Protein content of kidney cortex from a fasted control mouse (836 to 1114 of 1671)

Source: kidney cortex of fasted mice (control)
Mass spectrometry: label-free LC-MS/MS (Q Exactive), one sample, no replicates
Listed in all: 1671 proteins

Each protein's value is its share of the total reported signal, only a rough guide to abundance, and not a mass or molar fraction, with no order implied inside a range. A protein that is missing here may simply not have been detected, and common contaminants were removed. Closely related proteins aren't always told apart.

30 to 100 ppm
gene	name
Aadac	Arylacetamide deacetylase
Abcc2	ATP-binding cassette sub-family C member 2
Abhd11	sn-1-specific diacylglycerol lipase ABHD11
Acly	ATP-citrate synthase
Acmsd	2-amino-3-carboxymuconate-6-semialdehyde decarboxylase
Acnat1/Acnat2	Acyl-coenzyme A amino acid N-acyltransferase 1
Acot1/Acot6/Acot5/…	Acyl-coenzyme A thioesterase 1
Acot4	Peroxisomal succinyl-coenzyme A thioesterase
Acot8	Acyl-coenzyme A thioesterase 8
Acp6	Lysophosphatidic acid phosphatase type 6
Acta2/Actg2	Actin, aortic smooth muscle
Acyp2	Acylphosphatase-2
Ahcyl2	Putative adenosylhomocysteinase 3
Ak1	Adenylate kinase isoenzyme 1
Akr1e2	1,5-anhydro-D-fructose reductase
Aldh1a1	Aldehyde dehydrogenase 1A1
Amdhd2	N-acetylglucosamine-6-phosphate deacetylase
Amn	Protein amnionless
Anxa11	Annexin A11
Anxa3	Annexin A3
Ap1g1	AP-1 complex subunit gamma-1
Ap2m1	AP-2 complex subunit mu
Arcn1	Coatomer subunit delta
Arhgdib	Rho GDP-dissociation inhibitor 2
Arl8b/Arl8a	ADP-ribosylation factor-like protein 8B
Arpc1a	Actin-related protein 2/3 complex subunit 1A
Arpc1b	Actin-related protein 2/3 complex subunit 1B
Arpc3	Actin-related protein 2/3 complex subunit 3
Arpc5/Chrm1	Actin-related protein 2/3 complex subunit 5
Aspdh	Aspartate dehydrogenase domain-containing protein
Atad1	Outer mitochondrial transmembrane helix translocase
Atad3a	ATPase family AAA domain-containing protein 3A
Atp11a	Phospholipid-transporting ATPase IH
Atp5if1	ATPase inhibitor, mitochondrial
Atp5mk	ATP synthase F(0) complex subunit k, mitochondrial
Atp6v0c	V-type proton ATPase 16 kDa proteolipid subunit c
B2m	Beta-2-microglobulin
Bckdhb	2-oxoisovalerate dehydrogenase subunit beta, mitochondrial
Blmh	Bleomycin hydrolase
Btf3	Transcription factor BTF3
Btf3l4	Transcription factor BTF3 homolog 4
C3	Complement C3
Ca12	Carbonic anhydrase 12
Caprin1	Caprin-1
Capza1	F-actin-capping protein subunit alpha-1
Cbr4	3-oxoacyl-[acyl-carrier-protein] reductase
Cct3	T-complex protein 1 subunit gamma
Cd36	Platelet glycoprotein 4
Clic5	Chloride intracellular channel protein 5
Cluh	Clustered mitochondria protein homolog
Cobll1	Cordon-bleu protein-like 1
Col18a1	Collagen alpha-1(XVIII) chain
Col1a1	Collagen alpha-1(I) chain
Col4a1	Collagen alpha-1(IV) chain
Copb1	Coatomer subunit beta
Cope	Coatomer subunit epsilon
Copg1	Coatomer subunit gamma-1
Coq8a	Atypical kinase COQ8A, mitochondrial
Coro1b	Coronin-1B
Cox8a	Cytochrome c oxidase subunit 8A, mitochondrial
Crip2	Cysteine-rich protein 2
Ctnnb1	Catenin beta-1
Ctnnd1	Catenin delta-1
Cttn	Src substrate cortactin
Cyp2a5/Cyp2a12	Cytochrome P450 2A5
Dbnl	Drebrin-like protein
Ddb1	DNA damage-binding protein 1
Ddx5/Ddx49	Probable ATP-dependent RNA helicase DDX5
Decr2	Peroxisomal 2,4-dienoyl-CoA reductase [(3E)-enoyl-CoA-producing]
Dhx9/Slc9c1	ATP-dependent RNA helicase A
Dnaja1	DnaJ homolog subfamily A member 1
Dnaja2	DnaJ homolog subfamily A member 2
Dnaja3	DnaJ homolog subfamily A member 3, mitochondrial
Dnpep	Aspartyl aminopeptidase
Dpp3	Dipeptidyl peptidase 3
Dpp7	Dipeptidyl peptidase 2
Dync1i2	Cytoplasmic dynein 1 intermediate chain 2
Dync1li1	Cytoplasmic dynein 1 light intermediate chain 1
Eif2s3x/Eif2s3y	Eukaryotic translation initiation factor 2 subunit 3, X-linked
Eif3a	Eukaryotic translation initiation factor 3 subunit A
Eif3e	Eukaryotic translation initiation factor 3 subunit E
Eif3f	Eukaryotic translation initiation factor 3 subunit F
Eif3i	Eukaryotic translation initiation factor 3 subunit I
Eloc	Elongin-C
Epb41	Protein 4.1
Epcam	Epithelial cell adhesion molecule
Eprs1	Bifunctional glutamate/proline--tRNA ligase
Eps8l2	Epidermal growth factor receptor kinase substrate 8-like protein 2
Erh/Pmp22	Enhancer of rudimentary homolog
Erp29	Endoplasmic reticulum resident protein 29
Erp44	Endoplasmic reticulum resident protein 44
Farsb	Phenylalanine--tRNA ligase beta subunit
Fggy	FGGY carbohydrate kinase domain-containing protein
Fhl2	Four and a half LIM domains protein 2
Fkbp3	Peptidyl-prolyl cis-trans isomerase FKBP3
Fmo5	Flavin-containing monooxygenase 5
Fn1	Fibronectin
Fus	RNA-binding protein FUS
Gc	Vitamin D-binding protein
Get3	ATPase GET3
Gipc2/Gipc1	PDZ domain-containing protein GIPC2
Gldc	Glycine dehydrogenase (decarboxylating), mitochondrial
Glod5	Glyoxalase domain-containing protein 5
Glrx5	Glutaredoxin-related protein 5, mitochondrial
Glul	Glutamine synthetase
Gmfb/Gmfg	Glia maturation factor beta
Gng12	Guanine nucleotide-binding protein G(I)/G(S)/G(O) subunit gamma-12
Gphn	Gephyrin
Grpel1	GrpE protein homolog 1, mitochondrial
Gsta4	Glutathione S-transferase A4
H3c1	Histone H3.1
Hacl1	2-hydroxyacyl-CoA lyase 1
Hdgf	Hepatoma-derived growth factor
Hdhd2	Haloacid dehalogenase-like hydrolase domain-containing protein 2
Hdhd3	Haloacid dehalogenase-like hydrolase domain-containing protein 3
Hdlbp	Vigilin
Hnrnpa1	Heterogeneous nuclear ribonucleoprotein A1
Hnrnpc	Heterogeneous nuclear ribonucleoproteins C1/C2
Hnrnph2	Heterogeneous nuclear ribonucleoprotein H2
Hpd	4-hydroxyphenylpyruvate dioxygenase
Hprt1	Hypoxanthine-guanine phosphoribosyltransferase
Hpx	Hemopexin
Hsd11b2	11-beta-hydroxysteroid dehydrogenase type 2
Hspb1	Heat shock protein beta-1
Hyou1	Hypoxia up-regulated protein 1
Idi1	Isopentenyl-diphosphate Delta-isomerase 1
Ighg2b	Immunoglobulin heavy constant gamma 2B
Ilk	Scaffold protein ILK
Iqgap2	Ras GTPase-activating-like protein IQGAP2
Isoc1	Isochorismatase domain-containing protein 1
Itga6	Integrin alpha-6
Kif5b/Kif5c	Kinesin-1 heavy chain
Kpnb1	Importin subunit beta-1
Lamp1	Lysosome-associated membrane glycoprotein 1
Lims1	LIM and senescent cell antigen-like-containing domain protein 1
Lipa	Lysosomal acid lipase/cholesteryl ester hydrolase
Lmnb1	Lamin-B1
Lmnb2	Lamin-B2
Lrba/Gpr52/Nbea	Lipopolysaccharide-responsive and beige-like anchor protein
Lyplal1	Lysophospholipase-like protein 1
Matr3	Matrin-3
Mavs	Mitochondrial antiviral-signaling protein
Mix23	Protein MIX23
Mlycd	Malonyl-CoA decarboxylase, mitochondrial
Mme	Neprilysin
Mtx1	Metaxin-1
Mvp	Major vault protein
Mylk	Myosin light chain kinase, smooth muscle
Naga	Alpha-N-acetylgalactosaminidase
Nap1l1	Nucleosome assembly protein 1-like 1
Nars1	Asparagine--tRNA ligase, cytoplasmic
Nat8f1	N-acetyltransferase 8F1
Nat8f3	N-acetyltransferase family 8 member 3
Ndufb6	NADH dehydrogenase [ubiquinone] 1 beta subcomplex subunit 6
Nfs1	Cysteine desulfurase
Nherf2	Na(+)/H(+) exchange regulatory cofactor NHE-RF2
Nid2	Nidogen-2
Nono	Non-POU domain-containing octamer-binding protein
Nsf/Cul7	Vesicle-fusing ATPase
Nutf2	Nuclear transport factor 2
Ociad1	OCIA domain-containing protein 1
Oxsr1	Serine/threonine-protein kinase OSR1
Pafah1b1	Platelet-activating factor acetylhydrolase IB subunit beta
Pakap	PALM2-AKAP2 fusion protein
Pdhx	Pyruvate dehydrogenase protein X component, mitochondrial
Pdlim2	PDZ and LIM domain protein 2
Phyh	Phytanoyl-CoA dioxygenase, peroxisomal
Plin2	Perilipin-2
Plvap	Plasmalemma vesicle-associated protein
Pm20d1	N-fatty-acyl-amino acid synthase/hydrolase PM20D1
Pmpca	Mitochondrial-processing peptidase subunit alpha
Ppp1ca/Ppp1cc	Serine/threonine-protein phosphatase PP1-alpha catalytic subunit
Ppp1r1a	Protein phosphatase 1 regulatory subunit 1A
Ppt1	Palmitoyl-protein thioesterase 1
Prkar2a/Prkar2b	cAMP-dependent protein kinase type II-alpha regulatory subunit
Prkcsh	Glucosidase 2 subunit beta
Prps2	Ribose-phosphate pyrophosphokinase 2
Psma2	Proteasome subunit alpha type-2
Psma3	Proteasome subunit alpha type-3
Psma6	Proteasome subunit alpha type-6
Psmb3	Proteasome subunit beta type-3
Psmb4	Proteasome subunit beta type-4
Psmb5	Proteasome subunit beta type-5
Psmc1	26S proteasome regulatory subunit 4
Psmc2	26S proteasome regulatory subunit 7
Psmc5	26S proteasome regulatory subunit 8
Psmc6	26S proteasome regulatory subunit 10B
Psmd1	26S proteasome non-ATPase regulatory subunit 1
Psmd13	26S proteasome non-ATPase regulatory subunit 13
Psmd2	26S proteasome non-ATPase regulatory subunit 2
Psmd5	26S proteasome non-ATPase regulatory subunit 5
Psmd7	26S proteasome non-ATPase regulatory subunit 7
Psme1	Proteasome activator complex subunit 1
Ptges2	Prostaglandin E synthase 2
Ptpa	Serine/threonine-protein phosphatase 2A activator
Pxn	Paxillin
Pygb/Pygl	Glycogen phosphorylase, brain form
Pyroxd2	Pyridine nucleotide-disulfide oxidoreductase domain-containing protein 2
Rab10	Ras-related protein Rab-10
Rab11b	Ras-related protein Rab-11B
Rab18	Ras-related protein Rab-18
Rap1b	Ras-related protein Rap-1b
Rbbp9	Serine hydrolase RBBP9
Rbmxl1/Rbmx	RNA binding motif protein, X-linked-like-1
Renbp	N-acylglucosamine 2-epimerase
Rmdn1	Regulator of microtubule dynamics protein 1
Rnaset2a	Ribonuclease T2-A
Rpl18	Large ribosomal subunit protein eL18
Rpl27a	Large ribosomal subunit protein uL15
Rpl32	Large ribosomal subunit protein eL32
Rpl38	Large ribosomal subunit protein eL38
Rpl5	Large ribosomal subunit protein uL18
Rps12	Small ribosomal subunit protein eS12
Rps14	Small ribosomal subunit protein uS11
Rps18	Small ribosomal subunit protein uS13
Rps2	Small ribosomal subunit protein uS5
Rps20	Small ribosomal subunit protein uS10
Rps24	Small ribosomal subunit protein eS24
Rps25	Small ribosomal subunit protein eS25
Rrbp1	Ribosome-binding protein 1
RTRAF	RNA transcription, translation and transport factor protein
Samhd1	Deoxynucleoside triphosphate triphosphohydrolase SAMHD1
Sar1a	Small COPII coat GTPase SAR1A
Scpep1	Retinoid-inducible serine carboxypeptidase
Sdr39u1	Epimerase family protein SDR39U1
Sec31a	Protein transport protein Sec31A
Sephs2	Selenide, water dikinase 2
Septin7	Septin-7
Serbp1/Habp4	SERPINE1 mRNA-binding protein 1
Serpina1b	Alpha-1-antitrypsin 1-2
Sh3bgrl3	SH3 domain-binding glutamic acid-rich-like protein 3
Skp1	S-phase kinase-associated protein 1
Slc22a1	Solute carrier family 22 member 1
Slc22a8	Organic anion transporter 3
Slc25a42	Mitochondrial coenzyme A transporter SLC25A42
Slc2a2	Solute carrier family 2, facilitated glucose transporter member 2
Slc5a1	Sodium/glucose cotransporter 1
Slc5a8	Sodium-coupled monocarboxylate transporter 1
Slc67a1/Acp4	Solute carrier family 22 member 18
Snap23/Snap25	Synaptosomal-associated protein 23
Snd1	Staphylococcal nuclease domain-containing protein 1
Snrpd3	Small nuclear ribonucleoprotein Sm D3
Snx1/Virma	Sorting nexin-1
Snx2	Sorting nexin-2
Snx3	Sorting nexin-3
Snx5	Sorting nexin-5
Snx6	Sorting nexin-6
Sri	Sorcin
Srsf1	Serine/arginine-rich splicing factor 1
Srsf2	Serine/arginine-rich splicing factor 2
Stard10	START domain-containing protein 10
Stip1	Stress-induced-phosphoprotein 1
Stxbp2	Syntaxin-binding protein 2
Timm8a1/Timm8a2	Mitochondrial import inner membrane translocase subunit Tim8 A
Tinagl1	Tubulointerstitial nephritis antigen-like
Tln2	Talin-2
Tmed10	Transmembrane emp24 domain-containing protein 10
Tmod3	Tropomodulin-3
Tmpo	Lamina-associated polypeptide 2, isoforms beta/delta/epsilon/gamma
Tmt1b	Thiol S-methyltransferase TMT1B
Tomm22	Mitochondrial import receptor subunit TOM22 homolog
Tomm40	Mitochondrial import receptor subunit TOM40 homolog
Tomm70	Mitochondrial import receptor subunit TOM70
Tra2b	Transformer-2 protein homolog beta
Tspo	Translocator protein
Ttr	Transthyretin
Tubb2a	Tubulin beta-2A chain
Txnrd2	Thioredoxin reductase 2, mitochondrial
Ube2v1	Ubiquitin-conjugating enzyme E2 variant 1
Uchl3/Uchl4	Ubiquitin carboxyl-terminal hydrolase isozyme L3
Ugt3a1	UDP-glucuronosyltransferase 3A1
Umod	Uromodulin
Uso1	General vesicular transport factor p115
Vamp8	Vesicle-associated membrane protein 8
Vapa	Vesicle-associated membrane protein-associated protein A
Vat1	Synaptic vesicle membrane protein VAT-1 homolog
Vps26a	Vacuolar protein sorting-associated protein 26A
Xpnpep1	Xaa-Pro aminopeptidase 1
Zyx	Zyxin